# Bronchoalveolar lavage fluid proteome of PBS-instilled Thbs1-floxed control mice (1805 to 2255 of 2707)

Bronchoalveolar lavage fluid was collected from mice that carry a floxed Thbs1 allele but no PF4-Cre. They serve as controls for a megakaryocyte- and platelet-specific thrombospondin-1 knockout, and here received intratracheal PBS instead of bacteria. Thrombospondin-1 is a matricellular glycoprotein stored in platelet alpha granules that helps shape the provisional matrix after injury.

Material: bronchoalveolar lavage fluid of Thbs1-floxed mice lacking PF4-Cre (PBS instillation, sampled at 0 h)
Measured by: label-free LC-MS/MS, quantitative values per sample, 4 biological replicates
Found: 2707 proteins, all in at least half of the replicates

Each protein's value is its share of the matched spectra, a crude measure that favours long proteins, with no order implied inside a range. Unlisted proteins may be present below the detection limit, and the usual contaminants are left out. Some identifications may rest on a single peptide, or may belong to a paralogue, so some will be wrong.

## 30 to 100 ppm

| gene | description |
| --- | --- |
| Aamdc | Mth938 domain-containing protein |
| Abca3 | Phospholipid-transporting ATPase ABCA3 |
| Abcf1 | ATP-binding cassette sub-family F member 1 |
| Abcf2 | ATP-binding cassette sub-family F member 2 |
| Abhd12 | Lysophosphatidylserine lipase ABHD12 |
| Abi1 | Abl interactor 1 |
| Abracl | Costars family protein ABRACL |
| Acot11 | Acyl-coenzyme A thioesterase 11 |
| Adpgk | ADP-dependent glucokinase |
| Afdn | Afadin |
| Aga | N(4)-(beta-N-acetylglucosaminyl)-L-asparaginase |
| Agpat3 | 1-acyl-sn-glycerol-3-phosphate acyltransferase gamma |
| Akap13 | A-kinase anchor protein 13 |
| Akt2 | RAC-beta serine/threonine-protein kinase |
| Alox5ap | Arachidonate 5-lipoxygenase-activating protein |
| Alyref | THO complex subunit 4 |
| Amdhd2 | N-acetylglucosamine-6-phosphate deacetylase |
| Anp32e | Acidic leucine-rich nuclear phosphoprotein 32 family member E |
| Ap3d1 | AP-3 complex subunit delta-1 |
| Apbb1ip | Amyloid beta A4 precursor protein-binding family B member 1-interacting protein |
| Apcs | Serum amyloid P-component |
| Apex1 | DNA repair nuclease/redox regulator APEX1 |
| Apoa2 | Apolipoprotein A-II |
| Araf | Serine/threonine-protein kinase A-Raf |
| Arf6 | ADP-ribosylation factor 6 |
| Arhgap17 | Rho GTPase-activating protein 17 |
| Arhgap35 | Rho GTPase-activating protein 35 |
| Arl2 | ADP-ribosylation factor-like protein 2 |
| Arl6 | ADP-ribosylation factor-like protein 6 |
| Arl6ip1 | ADP-ribosylation factor-like protein 6-interacting protein 1 |
| Arpp19 | cAMP-regulated phosphoprotein 19 |
| Ass1 | Argininosuccinate synthase |
| Atg3 | Ubiquitin-like-conjugating enzyme ATG3 |
| Atg5 | Autophagy protein 5 |
| Atp1b3 | Sodium/potassium-transporting ATPase subunit beta-3 |
| Atp2b1 | Plasma membrane calcium-transporting ATPase 1 |
| Atp5pd | ATP synthase peripheral stalk subunit d, mitochondrial |
| B2m | Beta-2-microglobulin |
| Bag1 | BAG family molecular chaperone regulator 1 |
| Bcap29 | B-cell receptor-associated protein 29 |
| Bcat2 | Branched-chain-amino-acid aminotransferase, mitochondrial |
| Bles03 | UPF0696 protein C11orf68 homolog |
| Bltp3b | Bridge-like lipid transfer protein family member 3B |
| Bpifb3 | BPI fold-containing family B member 3 |
| Brox | BRO1 domain-containing protein BROX |
| Bsg | Basigin |
| Btd | Biotinidase |
| Bub3 | Mitotic checkpoint protein BUB3 |
| Camk1 | Calcium/calmodulin-dependent protein kinase type 1 |
| Camp | Cathelicidin antimicrobial peptide |
| Carmil1 | F-actin-uncapping protein LRRC16A |
| Casp1 | Caspase-1 |
| Cbr4 | 3-oxoacyl-[acyl-carrier-protein] reductase |
| Cbx1 | Chromobox protein homolog 1 |
| Cbx5 | Chromobox protein homolog 5 |
| Cc2d1a | Coiled-coil and C2 domain-containing protein 1A |
| Ccdc22 | Coiled-coil domain-containing protein 22 |
| Ccdc39 | Coiled-coil domain-containing protein 39 |
| Ccdc88b | Coiled-coil domain-containing protein 88B |
| Ccl9 | C-C motif chemokine 9 |
| Cd177 | CD177 antigen |
| Cd84 | SLAM family member 5 |
| Cd9 | CD9 antigen |
| Cdkn1b | Cyclin-dependent kinase inhibitor 1B |
| Ces2c | Acylcarnitine hydrolase |
| Cetn2 | Centrin-2 |
| Chkb | Choline/ethanolamine kinase |
| Ciapin1 | Anamorsin |
| Ckap5 | Cytoskeleton-associated protein 5 |
| Clptm1 | Putative lipid scramblase CLPTM1 |
| Cltb | Clathrin light chain B |
| Cluh | Clustered mitochondria protein homolog |
| Cmbl | Carboxymethylenebutenolidase homolog |
| Comp | Cartilage oligomeric matrix protein |
| Copg2 | Coatomer subunit gamma-2 |
| Coro7 | Coronin-7 |
| Cpsf3 | Cleavage and polyadenylation specificity factor subunit 3 |
| Crot | Peroxisomal carnitine O-octanoyltransferase |
| Crym | Ketimine reductase mu-crystallin |
| Cryz | Quinone oxidoreductase |
| Csk | Tyrosine-protein kinase CSK |
| Csnk1a1 | Casein kinase I isoform alpha |
| Csnk2a1 | Casein kinase II subunit alpha |
| Ctbp2 | C-terminal-binding protein 2 |
| Cth | Cystathionine gamma-lyase |
| Ctnnb1 | Catenin beta-1 |
| Ctps1 | CTP synthase 1 |
| Cul4a | Cullin-4A |
| Cul4b | Cullin-4B |
| Cxadr | Coxsackievirus and adenovirus receptor homolog |
| Cyb5b | Cytochrome b5 type B |
| Cyp2b19 | Cytochrome P450 2B19 |
| Cyp2s1 | Cytochrome P450 2S1 |
| Dab2 | Disabled homolog 2 |
| Dag1 | Dystroglycan 1 |
| Dcun1d1 | DCN1-like protein 1 |
| Dek | Protein DEK |
| Dhcr7 | 7-dehydrocholesterol reductase |
| Dhrs11 | Dehydrogenase/reductase SDR family member 11 |
| Dhrs4 | Dehydrogenase/reductase SDR family member 4 |
| Dhx15 | ATP-dependent RNA helicase DHX15 |
| Diaph2 | Protein diaphanous homolog 2 |
| Dkc1 | H/ACA ribonucleoprotein complex subunit DKC1 |
| Dlgap4 | Disks large-associated protein 4 |
| Dnaja2 | DnaJ homolog subfamily A member 2 |
| Dnajc8 | DnaJ homolog subfamily C member 8 |
| Dock2 | Dedicator of cytokinesis protein 2 |
| Dpcd | Protein DPCD |
| Dpm1 | Dolichol-phosphate mannosyltransferase subunit 1 |
| Drg1 | Developmentally-regulated GTP-binding protein 1 |
| Dtd2 | D-aminoacyl-tRNA deacylase 2 |
| Dync2li1 | Cytoplasmic dynein 2 light intermediate chain 1 |
| Ebna1bp2 | Probable rRNA-processing protein EBP2 |
| Eea1 | Early endosome antigen 1 |
| Eef1b | Elongation factor 1-beta |
| Efemp2 | EGF-containing fibulin-like extracellular matrix protein 2 |
| Efhc1 | EF-hand domain-containing protein 1 |
| Eif3h | Eukaryotic translation initiation factor 3 subunit H |
| Eif3j1 | Eukaryotic translation initiation factor 3 subunit J-A |
| Eif4g2 | Eukaryotic translation initiation factor 4 gamma 2 |
| Eif4g3 | Eukaryotic translation initiation factor 4 gamma 3 |
| Eif6 | Eukaryotic translation initiation factor 6 |
| Elmo3 | Engulfment and cell motility protein 3 |
| Emc1 | ER membrane protein complex subunit 1 |
| Emc2 | ER membrane protein complex subunit 2 |
| Emc8 | ER membrane protein complex subunit 8 |
| Emd | Emerin |
| Eps15l1 | Epidermal growth factor receptor substrate 15-like 1 |
| Eps8 | Epidermal growth factor receptor kinase substrate 8 |
| Erich5 | Glutamate-rich protein 5 |
| Erlin2 | Erlin-2 |
| Erp29 | Endoplasmic reticulum resident protein 29 |
| Etfdh | Electron transfer flavoprotein-ubiquinone oxidoreductase, mitochondrial |
| Exoc4 | Exocyst complex component 4 |
| F11r | Junctional adhesion molecule A |
| Fadd | FAS-associated death domain protein |
| Faf2 | FAS-associated factor 2 |
| Fam114a2 | Protein FAM114A2 |
| Fbxo2 | F-box only protein 2 |
| Fbxo6 | F-box only protein 6 |
| Fermt2 | Fermitin family homolog 2 |
| Fkbp15 | FK506-binding protein 15 |
| Fkbp2 | Peptidyl-prolyl cis-trans isomerase FKBP2 |
| Fkbp3 | Peptidyl-prolyl cis-trans isomerase FKBP3 |
| Fkbp8 | Peptidyl-prolyl cis-trans isomerase FKBP8 |
| Flrt3 | Leucine-rich repeat transmembrane protein FLRT3 |
| Flt4 | Vascular endothelial growth factor receptor 3 |
| Fmo5 | Flavin-containing monooxygenase 5 |
| Fnbp1 | Formin-binding protein 1 |
| Fntb | Protein farnesyltransferase subunit beta |
| G3bp2 | Ras GTPase-activating protein-binding protein 2 |
| Gan | Gigaxonin |
| Gapvd1 | GTPase-activating protein and VPS9 domain-containing protein 1 |
| Gbp2 | Guanylate-binding protein 2 |
| Gcn1 | Stalled ribosome sensor GCN1 |
| Gde1 | Glycerophosphodiester phosphodiesterase 1 |
| Gipc1 | PDZ domain-containing protein GIPC1 |
| Gk | Glycerol kinase |
| Glipr2 | Golgi-associated plant pathogenesis-related protein 1 |
| Glrx | Glutaredoxin-1 |
| Gmpr | GMP reductase 1 |
| Gne | Bifunctional UDP-N-acetylglucosamine 2-epimerase/N-acetylmannosamine kinase |
| Gnpnat1 | Glucosamine 6-phosphate N-acetyltransferase |
| Gpx6 | Glutathione peroxidase 6 |
| Guk1 | Guanylate kinase |
| Gys1 | Glycogen [starch] synthase, muscle |
| H1-1 | Histone H1.1 |
| H2-Aa | H-2 class II histocompatibility antigen, A-U alpha chain |
| H2ax | Histone H2AX |
| Hcfc1 | Host cell factor 1 |
| Hdgfl2 | Hepatoma-derived growth factor-related protein 2 |
| Hebp1 | Heme-binding protein 1 |
| Hectd1 | E3 ubiquitin-protein ligase HECTD1 |
| Hgs | Hepatocyte growth factor-regulated tyrosine kinase substrate |
| Hip1r | Huntingtin-interacting protein 1-related protein |
| Hmgcs1 | Hydroxymethylglutaryl-CoA synthase, cytoplasmic |
| Hnrnpul1 | Heterogeneous nuclear ribonucleoprotein U-like protein 1 |
| Hnrnpul2 | Heterogeneous nuclear ribonucleoprotein U-like protein 2 |
| Hook3 | Protein Hook homolog 3 |
| Hp1bp3 | Heterochromatin protein 1-binding protein 3 |
| Hs1bp3 | HCLS1-binding protein 3 |
| Hsd17b10 | 3-hydroxyacyl-CoA dehydrogenase type-2 |
| Hsd17b12 | Very-long-chain 3-oxoacyl-CoA reductase |
| Hsd17b8 | (3R)-3-hydroxyacyl-CoA dehydrogenase |
| Hspbp1 | Hsp70-binding protein 1 |
| Iars2 | Isoleucine--tRNA ligase, mitochondrial |
| Idi1 | Isopentenyl-diphosphate Delta-isomerase 1 |
| Ifih1 | Interferon-induced helicase C domain-containing protein 1 |
| Ifit1 | Antiviral innate immune response effector IFIT1 |
| Ifnar2 | Interferon alpha/beta receptor 2 |
| Ift140 | Intraflagellar transport protein 140 homolog |
| Ift52 | Intraflagellar transport protein 52 homolog |
| Ift70b | Intraflagellar transport protein 70B |
| Ift74 | Intraflagellar transport protein 74 homolog |
| Ikbkb | Inhibitor of nuclear factor kappa-B kinase subunit beta |
| Inpp1 | Inositol polyphosphate 1-phosphatase |
| Ipo9 | Importin-9 |
| Irf3 | Interferon regulatory factor 3 |
| Isg20 | Interferon-stimulated gene 20 kDa protein |
| Itgb1 | Integrin beta-1 |
| Kbtbd11 | Kelch repeat and BTB domain-containing protein 11 |
| Khdrbs1 | KH domain-containing, RNA-binding, signal transduction-associated protein 1 |
| Kif21a | Kinesin-like protein KIF21A |
| Klc1 | Kinesin light chain 1 |
| Klk1b21 | Kallikrein 1-related peptidase b21 |
| Klk1b27 | Kallikrein 1-related peptidase b27 |
| Kpna6 | Importin subunit alpha-7 |
| Kras | GTPase KRas |
| Lamtor3 | Ragulator complex protein LAMTOR3 |
| Larp4b | La-related protein 4B |
| Lcat | Phosphatidylcholine-sterol acyltransferase |
| Letm1 | Mitochondrial proton/calcium exchanger protein |
| Lima1 | LIM domain and actin-binding protein 1 |
| Limch1 | LIM and calponin homology domains-containing protein 1 |
| Lmnb2 | Lamin-B2 |
| Lpcat3 | Lysophospholipid acyltransferase 5 |
| Lpin1 | Phosphatidate phosphatase LPIN1 |
| Lrpap1 | Alpha-2-macroglobulin receptor-associated protein |
| Mab21l4 | Protein mab-21-like 4 |
| Macf1 | Microtubule-actin cross-linking factor 1, isoforms 1/2/3/4 |
| Man2a1 | Alpha-mannosidase 2 |
| Maoa | Amine oxidase [flavin-containing] A |
| Map3k20 | Mitogen-activated protein kinase kinase kinase 20 |
| Map7 | Ensconsin |
| Mapre2 | Microtubule-associated protein RP/EB family member 2 |
| Masp2 | Mannan-binding lectin serine protease 2 |
| Matn4 | Matrilin-4 |
| Mbl2 | Mannose-binding protein C |
| Mboat7 | Membrane-bound acylglycerophosphatidylinositol O-acyltransferase MBOAT7 |
| Mcam | Cell surface glycoprotein MUC18 |
| Mcts1 | Malignant T-cell-amplified sequence 1 |
| Mcu | Calcium uniporter protein, mitochondrial |
| Mertk | Tyrosine-protein kinase Mer |
| Mia3 | Transport and Golgi organization protein 1 homolog |
| Mical1 | [F-actin]-monooxygenase MICAL1 |
| Mlec | Malectin |
| Mob1a | MOB kinase activator 1A |
| Mob3b | MOB kinase activator 3B |
| Msto1 | Protein misato homolog 1 |
| Mta2 | Metastasis-associated protein MTA2 |
| Mtch1 | Mitochondrial carrier homolog 1 |
| Mtco2 | Cytochrome c oxidase subunit 2 |
| Mtm1 | Myotubularin |
| Mtmr9 | Myotubularin-related protein 9 |
| Myadm | Myeloid-associated differentiation marker |
| Myd88 | Myeloid differentiation primary response protein MyD88 |
| Myh4 | Myosin-4 |
| Myo18a | Unconventional myosin-XVIIIa |
| Myo1f | Unconventional myosin-If |
| Myo5b | Unconventional myosin-Vb |
| Myo9b | Unconventional myosin-IXb |
| Nat2 | Arylamine N-acetyltransferase 2 |
| Nck1 | SH2/SH3 adapter protein Nck1 |
| Ncln | BOS complex subunit NCLN |
| Ndufa11 | NADH dehydrogenase [ubiquinone] 1 alpha subcomplex subunit 11 |
| Necap2 | Adaptin ear-binding coat-associated protein 2 |
| Nedd8 | Ubiquitin-like protein NEDD8 |
| Nek7 | Serine/threonine-protein kinase Nek7 |
| Neo1 | Neogenin |
| Nhp2 | H/ACA ribonucleoprotein complex subunit 2 |
| Nipbl | Nipped-B-like protein |
| Nipsnap2 | Protein NipSnap homolog 2 |
| Nipsnap3b | Protein NipSnap homolog 3B |
| Nln | Neurolysin, mitochondrial |
| Nmd3 | 60S ribosomal export protein NMD3 |
| Nme3 | Nucleoside diphosphate kinase 3 |
| Nmral1 | NmrA-like family domain-containing protein 1 |
| Nop10 | H/ACA ribonucleoprotein complex subunit 3 |
| Npl | N-acetylneuraminate lyase |
| Nsun2 | RNA cytosine C(5)-methyltransferase NSUN2 |
| Nt5c2 | Cytosolic purine 5'-nucleotidase |
| Nub1 | NEDD8 ultimate buster 1 |
| Nudt16 | U8 snoRNA-decapping enzyme |
| Nudt3 | Diphosphoinositol polyphosphate phosphohydrolase 1 |
| Nudt9 | ADP-ribose pyrophosphatase, mitochondrial |
| Oas1a | 2'-5'-oligoadenylate synthase 1A |
| Odad2 | Outer dynein arm-docking complex subunit 2 |
| Odad4 | Outer dynein arm-docking complex subunit 4 |
| Oga | Protein O-GlcNAcase |
| Osbpl3 | Oxysterol-binding protein-related protein 3 |
| Osbpl9 | Oxysterol-binding protein-related protein 9 |
| Oxr1 | Oxidation resistance protein 1 |
| P01728 | Immunoglobulin lambda variable 2 |
| P01750 | Ig heavy chain V region 102 |
| P01820 | Ig heavy chain V region PJ14 |
| P03976 | Ig kappa chain V-II region 17S29.1 |
| Papss1 | Bifunctional 3'-phosphoadenosine 5'-phosphosulfate synthase 1 |
| Pard6b | Partitioning defective 6 homolog beta |
| Patj | InaD-like protein |
| Pcbd2 | Pterin-4-alpha-carbinolamine dehydratase 2 |
| Pcolce | Procollagen C-endopeptidase enhancer 1 |
| Pcyox1l | Prenylcysteine oxidase 1-like |
| Pcyt2 | Ethanolamine-phosphate cytidylyltransferase |
| Pdcl3 | Phosducin-like protein 3 |
| Pde12 | 2',5'-phosphodiesterase 12 |
| Pdgfra | Platelet-derived growth factor receptor alpha |
| Pdlim2 | PDZ and LIM domain protein 2 |
| Pfas | Phosphoribosylformylglycinamidine synthase |
| Pfdn2 | Prefoldin subunit 2 |
| Pglyrp1 | Peptidoglycan recognition protein 1 |
| Phldb1 | Pleckstrin homology-like domain family B member 1 |
| Picalm | Phosphatidylinositol-binding clathrin assembly protein |
| Pigs | GPI-anchor transamidase component PIGS |
| Pik3cb | Phosphatidylinositol 4,5-bisphosphate 3-kinase catalytic subunit beta isoform |
| Pin1 | Peptidyl-prolyl cis-trans isomerase NIMA-interacting 1 |
| Pkn1 | Serine/threonine-protein kinase N1 |
| Pkn2 | Serine/threonine-protein kinase N2 |
| Pld3 | 5'-3' exonuclease PLD3 |
| Plekhf2 | Pleckstrin homology domain-containing family F member 2 |
| Plpbp | Pyridoxal phosphate homeostasis protein |
| Pnn | Pinin |
| Polr2b | DNA-directed RNA polymerase II subunit RPB2 |
| Pon2 | Serum paraoxonase/arylesterase 2 |
| Ppan | Suppressor of SWI4 1 homolog |
| Ppl | Periplakin |
| Ppm1f | Protein phosphatase 1F |
| Ppm1g | Protein phosphatase 1G |
| Ppp1r11 | E3 ubiquitin-protein ligase PPP1R11 |
| Ppp1r21 | Protein phosphatase 1 regulatory subunit 21 |
| Ppp6r1 | Serine/threonine-protein phosphatase 6 regulatory subunit 1 |
| Prex1 | Phosphatidylinositol 3,4,5-trisphosphate-dependent Rac exchanger 1 protein |
| Prkar1a | cAMP-dependent protein kinase type I-alpha regulatory subunit |
| Prmt5 | Protein arginine N-methyltransferase 5 |
| Prpsap1 | Phosphoribosyl pyrophosphate synthase-associated protein 1 |
| Prxl2a | Peroxiredoxin-like 2A |
| Psmd10 | 26S proteasome non-ATPase regulatory subunit 10 |
| Pten | Phosphatidylinositol 3,4,5-trisphosphate 3-phosphatase and dual-specificity protein phosphatase PTEN |
| Pter | N-acetyltaurine hydrolase |
| Ptges3 | Prostaglandin E synthase 3 |
| Ptpn1 | Tyrosine-protein phosphatase non-receptor type 1 |
| Ptpn12 | Tyrosine-protein phosphatase non-receptor type 12 |
| Ptprg | Receptor-type tyrosine-protein phosphatase gamma |
| Pym1 | Partner of Y14 and mago |
| Q3UST5 | UPF0764 protein C16orf89 homolog |
| Rab27a | Ras-related protein Rab-27A |
| Rab27b | Ras-related protein Rab-27B |
| Rab32 | Ras-related protein Rab-32 |
| Raly | RNA-binding protein Raly |
| Ranbp3 | Ran-binding protein 3 |
| Rangap1 | Ran GTPase-activating protein 1 |
| Rap1gds1 | Rap1 GTPase-GDP dissociation stimulator 1 |
| Rbm28 | RNA-binding protein 28 |
| Rbp1 | Retinol-binding protein 1 |
| Rdh10 | Retinol dehydrogenase 10 |
| Reck | Reversion-inducing cysteine-rich protein with Kazal motifs |
| Reg3b | Regenerating islet-derived protein 3-beta |
| Reps1 | RalBP1-associated Eps domain-containing protein 1 |
| Reps2 | RalBP1-associated Eps domain-containing protein 2 |
| Retnlg | Resistin-like gamma |
| Rexo2 | Oligoribonuclease, mitochondrial |
| Rgn | Regucalcin |
| Ric8a | Chaperone Ric-8A |
| Rnf181 | E3 ubiquitin-protein ligase RNF181 |
| Rnf213 | E3 ubiquitin-protein ligase RNF213 |
| RO60 | RNA-binding protein Ro60 |
| Rpe | Ribulose-phosphate 3-epimerase |
| Rpl13a | Large ribosomal subunit protein uL13 |
| Rpl18a | Large ribosomal subunit protein eL20 |
| Rps15 | Small ribosomal subunit protein uS19 |
| Rrp9 | U3 small nucleolar RNA-interacting protein 2 |
| Rrs1 | Ribosome biogenesis regulatory protein homolog |
| Rsph1 | Radial spoke head 1 homolog |
| Rsph3a | Radial spoke head protein 3 homolog A |
| Rsph9 | Radial spoke head protein 9 homolog |
| Rsu1 | Ras suppressor protein 1 |
| RtcA | RNA 3'-terminal phosphate cyclase |
| RTRAF | RNA transcription, translation and transport factor protein |
| S100a10 | Protein S100-A10 |
| Saa4 | Serum amyloid A-4 protein |
| Sarnp | SAP domain-containing ribonucleoprotein |
| Scpep1 | Retinoid-inducible serine carboxypeptidase |
| Sdf2l1 | Stromal cell-derived factor 2-like protein 1 |
| Sec62 | Translocation protein SEC62 |
| Septin8 | Septin-8 |
| Sf1 | Splicing factor 1 |
| Sftpc | Surfactant protein C |
| Sfxn1 | Sideroflexin-1 |
| Sgta | Small glutamine-rich tetratricopeptide repeat-containing protein alpha |
| Shc1 | SHC-transforming protein 1 |
| Sirt5 | NAD-dependent protein deacylase sirtuin-5, mitochondrial |
| Skp1 | S-phase kinase-associated protein 1 |
| Slc12a2 | Solute carrier family 12 member 2 |
| Slc25a13 | Electrogenic aspartate/glutamate antiporter SLC25A13, mitochondrial |
| Slc25a20 | Mitochondrial carnitine/acylcarnitine carrier protein |
| Slc39a7 | Zinc transporter SLC39A7 |
| Slc6a14 | Sodium- and chloride-dependent neutral and basic amino acid transporter B(0+) |
| Smap1 | Stromal membrane-associated protein 1 |
| Smarca5 | SWI/SNF-related matrix-associated actin-dependent regulator of chromatin subfamily A member 5 |
| Smpd1 | Sphingomyelin phosphodiesterase |
| Smpdl3a | Cyclic GMP-AMP phosphodiesterase SMPDL3A |
| Snf8 | Vacuolar-sorting protein SNF8 |
| Snrpa | U1 small nuclear ribonucleoprotein A |
| Snrpd2 | Small nuclear ribonucleoprotein Sm D2 |
| Snx3 | Sorting nexin-3 |
| Sod2 | Superoxide dismutase [Mn], mitochondrial |
| sp.CAS1.BOVIN. |  |
| Spag9 | C-Jun-amino-terminal kinase-interacting protein 4 |
| Sphk2 | Sphingosine kinase 2 |
| Spock2 | Testican-2 |
| Sptlc2 | Serine palmitoyltransferase 2 |
| Sqstm1 | Sequestosome-1 |
| Srp54 | Signal recognition particle subunit SRP54 |
| Srpra | Signal recognition particle receptor subunit alpha |
| Ssrp1 | FACT complex subunit SSRP1 |
| Stam | Signal transducing adapter molecule 1 |
| Stambp | STAM-binding protein |
| Stat5b | Signal transducer and activator of transcription 5B |
| Stat6 | Signal transducer and transcription activator 6 |
| Stx12 | Syntaxin-12 |
| Supt16h | FACT complex subunit SPT16 |
| Surf4 | Surfeit locus protein 4 |
| Svil | Supervillin |
| Tbce | Tubulin-specific chaperone E |
| Tbl2 | Transducin beta-like protein 2 |
| Tmem30a | Cell cycle control protein 50A |
| Tmod1 | Tropomodulin-1 |
| Tmx1 | Thioredoxin-related transmembrane protein 1 |
| Tollip | Toll-interacting protein |
| Tom1l1 | TOM1-like protein 1 |
| Tpd52 | Tumor protein D52 |
| Tpd52l2 | Tumor protein D54 |
| Tradd | Tumor necrosis factor receptor type 1-associated DEATH domain protein |
| Trappc3 | Trafficking protein particle complex subunit 3 |
| Trim16 | Tripartite motif-containing protein 16 |
| Ttc39a | Tetratricopeptide repeat protein 39A |
| Ttc4 | Tetratricopeptide repeat protein 4 |
| Txndc12 | Thioredoxin domain-containing protein 12 |
| U2af2 | Splicing factor U2AF 65 kDa subunit |
| Ube2r2 | Ubiquitin-conjugating enzyme E2 R2 |
| Ublcp1 | Ubiquitin-like domain-containing CTD phosphatase 1 |
| Ubxn6 | UBX domain-containing protein 6 |
| Uchl3 | Ubiquitin carboxyl-terminal hydrolase isozyme L3 |
| Ufc1 | Ubiquitin-fold modifier-conjugating enzyme 1 |
| Ufd1 | Ubiquitin recognition factor in ER-associated degradation protein 1 |
| Umps | Uridine 5'-monophosphate synthase |
| Uqcr10 | Cytochrome b-c1 complex subunit 9 |
| Urod | Uroporphyrinogen decarboxylase |
| Usp19 | Ubiquitin carboxyl-terminal hydrolase 19 |
| Usp24 | Ubiquitin carboxyl-terminal hydrolase 24 |
| Vps25 | Vacuolar protein-sorting-associated protein 25 |
| Vps26b | Vacuolar protein sorting-associated protein 26B |
| Vta1 | Vacuolar protein sorting-associated protein VTA1 homolog |
| Wdr13 | WD repeat-containing protein 13 |
| Wdr44 | WD repeat-containing protein 44 |
| Wnk1 | Serine/threonine-protein kinase WNK1 |
| Wwc1 | Protein KIBRA |
| Xpo7 | Exportin-7 |
| Xylb | Xylulose kinase |
| Yap1 | Transcriptional coactivator YAP1 |
| Zc3h15 | Zinc finger CCCH domain-containing protein 15 |
| Znf280c | Zinc finger protein 280C |